## Plasma lipids of obese postmenopausal breast cancer survivors before starting a low-carbohydrate (South Beach) weight-loss diet (1 to 272 of 545)

Plasma was collected at enrolment from obese postmenopausal breast cancer survivors assigned to lose weight on the South Beach diet, a low-carbohydrate eating pattern. Lipid species were measured by reversed-phase LC-MS in positive ion mode and are named by class plus total fatty-chain carbons and double bonds.

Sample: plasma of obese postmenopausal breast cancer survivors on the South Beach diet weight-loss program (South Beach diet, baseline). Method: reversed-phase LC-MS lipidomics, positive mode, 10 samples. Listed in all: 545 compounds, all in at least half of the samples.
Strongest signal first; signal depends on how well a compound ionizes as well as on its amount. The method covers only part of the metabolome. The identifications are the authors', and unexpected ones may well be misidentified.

1. PC 36:2
2. PC 34:1
3. PC 38:6
4. SM 34:1
5. LPC 16:0
6. PC 38:3
7. TG 50:3
8. LPC 18:0
9. SM 36:2
10. PC 36:1
11. TG 48:1
12. LPC 18:2
13. TG 52:5
14. PC 40:6
15. SM 34:2
16. PC 34:3
17. PC 36:5
18. SM 40:2
19. SM 36:1
20. TG 54:2
21. SM 42:2
22. TG 52:1
23. SM 32:1
24. LPC 18:1
25. PC 32:1
26. SM 41:1
27. SM 38:1
28. TG 50:4
29. SM 42:1
30. CE 18:2
31. TG 56:7
32. PC 35:2
33. SM 41:2
34. SM 33:1
35. SM 35:1
36. TG 56:6
37. PC 32:2
38. SM 38:2
39. TG 54:7
40. TG 48:3
41. TG 56:8
42. LPC 20:4
43. TG 52:6
44. SM 34:0
45. SM 39:1
46. TG 51:2
47. PC 33:2
48. PC 35:4
49. TG 46:1
50. TG 53:3
51. PE 38:4
52. TG 54:1
53. PC 35:1
54. PC 37:4
55. PC 38:2
56. PC 40:5
57. TG 51:3
58. TG 53:2
59. PE P-38:4
60. PC 30:0
61. TG 50:0
62. PC 40:7
63. PC 38:7
64. PC 33:1
65. PC 34:4
66. TG 52:2
67. TG 50:5
68. CE 18:1
69. PE P-38:5
70. LPC 20:3
71. TG 56:4
72. DG 36:2
73. PC 35:3
74. TG 52:4
75. CE 20:4
76. TG 46:2
77. LPC 17:0
78. PE 36:2
79. PE 38:6
80. TG 58:8
81. PE P-38:6
82. SM 42:4
83. LPC P-18:0
84. TG 58:9
85. LPC 22:6
86. TG 51:1
87. PE 36:3
88. TG 54:3
89. TG 56:9
90. SM 36:0
91. TG 54:8
92. PC 40:4
93. LPC 16:1
94. PE P-36:4
95. TG 52:0
96. TG 53:4
97. TG 58:7
98. TG 56:3
99. TG 54:5
100. TG 58:10
101. PC 36:6
102. SM 43:2
103. PC 37:5
104. TG 51:4
105. PC 37:3
106. LPC 20:5
107. TG 54:6
108. SM 38:0
109. TG 49:2
110. TG 51:0
111. SM 32:2
112. PE P-36:2
113. PE 38:3
114. PC P-36:3
115. PE 36:4
116. TG 49:1
117. PC 40:8
118. PC 39:6
119. TG 50:1
120. PE P-40:6
121. SM 37:1
122. CE 20:3
123. SM 40:0
124. TG 50:2
125. SM 43:1
126. PC 35:6
127. SM 39:2
128. SM 35:2
129. PC 38:8
130. PC 37:2
131. TG 52:7
132. PE 38:5
133. DG 36:4
134. TG 53:1
135. PE 34:2
136. PC 31:2
137. TG 46:3
138. TG 56:2
139. CE 22:6
140. SM 32:0
141. CE 18:3
142. TG 49:3
143. PE 40:6
144. PC 37:6
145. PE P-40:5
146. DG 36:3
147. PE P-36:3
148. TG 53:5
149. TG 44:1
150. PC 31:0
151. PE P-38:3
152. TG 58:11
153. SM 31:1
154. PC 31:1
155. TG 58:6
156. DG 34:2
157. TG 51:5
158. LPE 18:0
159. PE P-34:2
160. PC 30:1
161. LPE 22:6
162. SM 30:1
163. LPE 20:4
164. PC 34:5
165. PC 33:0
166. CE 20:5
167. SM 37:2
168. PC P-38:3
169. LPC 14:0
170. LPE 18:2
171. TG 56:5
172. TG 48:2
173. PS 36:1
174. LPC 22:5
175. PC 40:9
176. SM 41:4
177. TG 60:12
178. TG 53:6
179. SM 33:0
180. LPC 15:0
181. LPC 20:1
182. TG 55:3
183. TG 60:11
184. TG 44:2
185. TG 58:5
186. PC P-40:0
187. DG 36:1
188. TG 56:1
189. SM 40:1
190. TG 56:10
191. SM 39:0
192. PC 36:4
193. SM 33:2
194. TG 60:10
195. PC 39:4
196. PC 42:10
197. TG 55:6
198. PE 36:1
199. PC 38:1
200. TG 58:3
201. PE 40:5
202. PE P-36:5
203. PC 37:7
204. LPE 18:1
205. PE 40:7
206. LPC 18:3
207. TG 55:5
208. PC 34:0
209. PE 34:1
210. SM 37:0
211. SM 40:4
212. TG 49:4
213. PC 36:7
214. PC 28:0
215. SM 44:2
216. TG 55:7
217. TG 51:6
218. TG 55:4
219. TG 48:0
220. TG 54:0
221. PC 32:3
222. PE P-34:1
223. PC 37:1
224. PC 42:5
225. DG 34:3
226. LPE 16:0
227. PC 42:9
228. PC 21:4
229. TG 54:9
230. LPC 20:2
231. TG 55:2
232. TG 58:4
233. PC 35:5
234. MG 18:4
235. TG 49:0
236. TG 60:9
237. CE 16:0
238. CE 18:0
239. TG 53:0
240. PC 42:6
241. DG 38:6
242. PC 39:3
243. TG 58:2
244. TG 42:1
245. LPC 17:1
246. PC 36:0
247. SM 38:4
248. TG 42:0
249. TG 53:7
250. SM 42:0
251. LPC 20:0
252. PC 42:8
253. LPC 19:0
254. PC 19:2
255. PC 40:10
256. TG 60:8
257. PC 42:7
258. DG 38:5
259. PC 33:5 or PE 36:5
260. TG 58:12
261. PC 40:3
262. DG 36:5
263. PC P-44:4
264. TG 57:7
265. PC 33:3
266. PC 35:0
267. TG 60:13
268. PE P-40:4
269. CE 20:2
270. DG 32:1
271. PC 38:5
272. LPC 22:4

The most intense signals are lipoprotein surface lipids: PC 36:2, PC 34:1, PC 38:6 and SM 34:1, followed by LPC 16:0. Triacylglycerols such as TG 50:3 and TG 48:1 are the leading neutral lipids, while cholesteryl esters respond weakly in this ionization mode and rank below their true abundance.